# Pseudomonas putida PP_3153, Carboxypeptidase regulatory-like domain-containing protein [Q88I48]

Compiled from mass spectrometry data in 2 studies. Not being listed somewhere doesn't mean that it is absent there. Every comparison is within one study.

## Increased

- 48 h vs 8 h in tubes [Pseudomonas putida KT2440 engineered strain 2595]: quantified only in tube 48 h (n=3)

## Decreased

- 0.5 uM PQQ vs DMSO, start-phase culture [Pseudomonas putida KT2440 cells]: 2.8× (n=4)
- 50 uM PQQ vs DMSO, start-phase culture [Pseudomonas putida KT2440 cells]: 4.9× (n=4)